Arabidopsis thaliana Urease accessory protein G (UREG)

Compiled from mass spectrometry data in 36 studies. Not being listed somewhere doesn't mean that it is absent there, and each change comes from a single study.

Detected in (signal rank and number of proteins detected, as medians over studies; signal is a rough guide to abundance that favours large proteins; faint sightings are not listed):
  seed | no. 1900 of 7800 (1 study)
  leaf | no. 1600 of 3100 (5 studies, 1400 to 2000)
  seedling | no. 2000 of 4800 (14 studies, middle half 1400 to 2400)
  root | no. 2400 of 6200 (4 studies, 1300 to 3500)
  rosette | no. 2100 of 4600 (2 studies, 1500 to 2700)
  shoot | no. 2100 of 4100 (4 studies, 100 to 2700)
  whole plant | no. 2500 of 4600 (5 studies, 760 to 3200)

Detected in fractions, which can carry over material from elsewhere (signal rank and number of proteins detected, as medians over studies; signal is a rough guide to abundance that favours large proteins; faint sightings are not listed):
  seed, polysomes | no. 1900 of 6400 (1 study)

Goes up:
  seeds of Arabidopsis thaliana accession Col-0 | imbibed (48 h) vs freshly harvested seeds, polysomal fraction | 20-fold (n=3)
  seeds of Arabidopsis thaliana accession Cvi-0 | imbibed (48 h) vs after-ripened seeds, monosomal fraction | 2.2-fold (n=3)
  seedlings of Arabidopsis thaliana Col-0 | 150 mM NaCl for 2 days vs untreated, in Col-0 | 2.9-fold (n=3)
  6-day-old Arabidopsis thaliana Col-0 seedlings | lincomycin vs untreated, in Col-0 | 2.2-fold (n=3)
  Arabidopsis thaliana Col-0 plants | nitrogen starvation vs control with nitrogen | 2.1-fold (n=4)
  Arabidopsis thaliana plants | nitrogen starvation vs control with nitrogen, in atg7 knockout | 1.6-fold (n=4)

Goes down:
  leaves of hydroponically grown Arabidopsis thaliana plants carrying dexamethasone-inducible HvCKX2 (DEX:CKX) | cold (5 °C, 7 days) in the dark vs 20 °C at standard light, both with dexamethasone | 4.1-fold
  seeds of Arabidopsis thaliana accession Cvi-0 vs seeds of Arabidopsis thaliana accession Col-0 | Cvi-0 vs Col-0, imbibed seeds, monosomal fraction | 2.2-fold (n=3)
  seeds of Arabidopsis thaliana accession Cvi-0 vs seeds of Arabidopsis thaliana accession Col-0 | Cvi-0 vs Col-0, imbibed seeds, polysomal fraction | 2.5-fold (n=3)
  whole Arabidopsis thaliana plants | var1-1 mutant vs wild type, under cold stress at 12 °C | 2.5-fold (n=3)
  Arabidopsis thaliana Col-0 plants | carbon starvation vs control with carbon | 17-fold (n=4)
  Arabidopsis thaliana plants | carbon starvation vs control with carbon, in atg5 knockout | 2.6-fold (n=4)
  Arabidopsis thaliana plants | carbon starvation vs control with carbon, in atg7 knockout | 2.1-fold (n=4)
  Arabidopsis thaliana plants | carbon starvation vs control with carbon, in atg8 nine-gene mutant | 3-fold (n=4)

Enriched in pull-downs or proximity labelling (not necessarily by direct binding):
  streptavidin-enriched biotinylated proteins from aerial parts of estradiol-induced transgenic Arabidopsis thaliana plants | MKK2-TurboID pull-down vs TurboID alone | quantified only in MKK2-TurboID (n=3)
  His-tag pull-downs from leaf lysate of Arabidopsis thaliana VPE0 (legumain-free) mutant plants | inactive proAtLEGbeta-C211A pull-down vs lysate alone | 3.4-fold (n=3)
  transgenic Arabidopsis thaliana seedlings expressing TurboID fusions, grown 16 days on 14N or 15N medium | BIN2-YFP-TurboID vs YFP-YFP-TurboID proximity labeling | 2.9-fold (n=2)